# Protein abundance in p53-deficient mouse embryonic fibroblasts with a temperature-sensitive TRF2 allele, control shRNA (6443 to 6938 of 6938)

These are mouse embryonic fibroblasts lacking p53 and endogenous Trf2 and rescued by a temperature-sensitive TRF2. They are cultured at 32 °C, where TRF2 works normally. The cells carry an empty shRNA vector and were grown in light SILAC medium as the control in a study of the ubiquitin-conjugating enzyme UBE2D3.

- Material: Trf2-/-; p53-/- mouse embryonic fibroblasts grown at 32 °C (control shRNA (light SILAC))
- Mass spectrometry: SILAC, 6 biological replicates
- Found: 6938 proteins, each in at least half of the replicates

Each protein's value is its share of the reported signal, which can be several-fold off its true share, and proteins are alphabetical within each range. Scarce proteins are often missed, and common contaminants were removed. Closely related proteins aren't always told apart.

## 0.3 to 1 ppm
A430005L14Rik; Abcb8; Abcd1; Ackr3; Adamts1; Adarb1; Adck1; Adnp2; Aebp2.
Agap1; Ago1; Agrn; Ahr; Airim; Akirin2; Amd1/Amd2; Amotl1; Ankrd16.
Ankrd39; Ankrd44; Ano8; Ap4b1; Ap5b1; Arhgef28; Arl6ip6; Armc9; Asap2.
Asb3; Atg13; Atg14; Atp9b; Atrnl1; Axin1; Bap1; Bcl2; Bcl9.
Bin3; Bltp2; Bmp1; Bnc1; Braf; Brca1; C1galt1c1; Capn5; Capn7.
Casp9; Cbll1; Cbx4; Ccdc14; Ccdc74a; Ccdc91; Ccnc; Ccndbp1; Ccnq.
Cdc42ep3; Chml; Chst12; Cldn1; Clk1; Clk3; Cmtm3; Cnnm4; Cnot6.
Coa5; Cops9; Cox10; Cox6a1; Cpeb4; Cript; Csf1; Ctbs; Ctdsp2.
Cuedc1; Cutc; Dalrd3; Dchs1; Dcp2; Dcun1d4; Dcxr; Dennd11; Dennd1a.
Dennd2a; Depdc5; Depdc7; Desi2; Dffa; Dhdds; Dipk1b; Dis3l; Dixdc1.
Dnaaf2; Dnajb14; Dolk; Dph3; Dus1l; Edrf1; Eif5a2; Elk3; Elovl6.
Enpp3; Eola1; Epb41l5; Epc1; Errfi1; Fabp3; Fadd; Fam171a1; Fam234b.
Fam89b; Fam8a1; Fancd2; Fbn2; Fbxl15; Fbxo11; Fgfr1op2; Fhdc1; Fkbp14.
Flvcr1; Foxc2; Frmd6; Fundc1; Fzd7; Fzr1; Gabpb2; Gas2l1; Gatb.
Gba2; Gchfr; Ginm1; Gm45062; Gm56451; Golm1; Gpat3; Gtpbp3; Gypc.
Habp4; Hace1; Hif1an; Hoxb8/Hoxc8; Hps4; Hsf1; Hspa12b; Htra1; Iba57.
Igsf8; Ints6l; Ip6k1; Iqch; Iqsec2; Ireb2; Isg20; Itfg2; Itgb1bp1.
Jade3; Kat2a; Kdm2b; Kif18a; Kif18b; Klf5; Klhl7; Kxd1; L3hypdh.
L3mbtl3; Lancl3; Large1; Lcor; Leng1; Lin37; Lin9; Lpin2; Lrrc45.
Lvrn; Lztr1; Macir; Madd; Map3k5; Mark1; Maskbp3; Mbip; Mcur1.
Mest; Mex3c; Mfsd5; Mindy2; Mink1; Mllt11; Mrpl35; Mterf4; Mtf2.
Mtmr4; Myl10; Mysm1; Naa38; Nars2; Nbeal1; Ndfip1; Nipal1; Npat.
Npcd; Nprl3; Nrp2; Nsmce4a; Nudt12; Nudt14; Nudt22; Nufip1; Ostm1.
Pagr1a; Panx1; Pars2; Pcbd2; Pcdh18; Pcgf1; Pcmtd2; Pdlim4; Pdss2.
Pdzd11; Pgap1; Pgghg; Pitpnc1; Plcb1; Polr1f; Pomgnt2; Pot1b; Psen2.
Ptprf; Pttg1; Pwwp3b; Rad1; Rad54l2; Ralgapa2; Rbis; Rbm12b2; Rere.
Rest; Retreg1; Rfxap; Riox1; Rmdn2; Rmi1; Rnf166; Rnf185; Rnf220.
rp9; Rps6kc1; Rpusd1; Ryr1; Sall2; Sapcd2; Scaper; Senp6; Serinc3.
Sgo1; Sgo2a; Shroom4; Sipa1l2; Slc20a1; Slc31a1; Slc35a1; Slc35a2; Slc39a14.
Slc5a6; Slc8a1; Smarca1; Smarca2; Smim8; Smyd4; Snrnp35; Srek1ip1; St7.
Stard3; Stxbp4; Styx; Supt20h; Suv39h2; Svbp; Syngr3; Tbc1d9; Tcf7l1.
Tctn2; Tesk2; Tex2; Tgfb2; Thap11; Them4; Timp1; Tmem128; Tmem175.
Tmem50b; Tmub2; Tonsl; Traf3ip2; Trappc6b; Tspyl2; Ttf1; Ttyh2; Txnip.
Txnl4b; Ubac2; Ubl3; Uimc1; Unkl; Upf3a; Upp1; Urgcp; Usp1.
Usp6nl; Vamp2; Vcam1; Vldlr; Wdr83; Wdr89; Wipf2; Wrn; Xpnpep2.
Zbtb33; Zcchc17; Zer1; Zfp275; Zfp62; Zfp644; Zfp871; Zfp97; Zftraf1.
Zhx1; Zmym1; Znf24; Znf521; Znf592; Znf655; Znrf1; Zzz3.

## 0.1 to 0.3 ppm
Adam17; Adss1; Afmid; Agtpbp1; Als2; Ampd3; Ap4e1; Aph1a; Aplf; Arhgap32.
Arhgap42; Arid4a; Armc5; Asxl1; Atp13a3; Atxn3; Bbs1; Bicra; Birc2; Brf2.
Capn15; Cby1; Cdca5; Cdca7; Cdh11; Cdk5rap1; Cenpq; Cenpt; Cep85; Cers1.
Cgn; Chd9; Chtf8; Cln5; Cntln; Cop1; Cp; Cpa6; Cry1; Csnk1g1.
Cyp4v2; Dcaf8l; Dcbld2; Dlg4; Dnmt3a; Dop1b; Dot1l; Dusp19; Eif2ak3; Elovl4.
Epc2; Epha5; Evc2; Evl; Fbxo10; Fbxo5; Fgf7; Foxo1; Garre1; Glcci1.
Gm20431; Gng2; Gon4l; Gpc4; Gpr108; Gpr39; Gprasp3; Gvin1; Icmt; Il18.
Il1rap; Inpp4a; Irf2; Kansl1; Klhdc3; Klhl5; Kmt2b; Kmt5a; Lrif1; Lrig1.
Lrrc42; Lrrc8e; Lyplal1; Mapk11; Mbtps1; Mideas; Mllt10; Mtm1; Mtx3; Mul1.
N4bp2l2; Nfkbie; Nova1; Npr3; Nsd1; Nt5e; Nubpl; Nudt1; Oxnad1; Papolg.
Pcdh7; Pde4a; Pex1; Pibf1; Pigq; Pja1; Pla2g6; Plekhh3; Pomgnt1; Pomk.
Ppl; Ppp1r13b; Ppp3cc; Proser2; Prr14l; Ptpre; Rad17; Rad54b; Radil; Recql4.
Resf1; S1pr3; Sav1; Sclt1; Senp8; Siah1a; Sirt4; Ska1; Slc10a7; Slc16a10.
Slc23a2; Smim12; Spire1; Spp1; Ssh3; Strada; Tab3; Taf7; Tbc1d19; Thap4.
Tlr2; Traf7; Trim35; Ttll1; Txndc11; Ugcg; Zbtb14; Zcchc4; Zfp1001; Zfpm2.
Znf260; Znf276; Zscan21.

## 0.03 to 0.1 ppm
Caprin2; Cep72; Kiz; Mcph1; Pcnx3; Plekhg2; Rnaseh1; Sanbr; Sowahc; Xlr.

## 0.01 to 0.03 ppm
Olfml2b.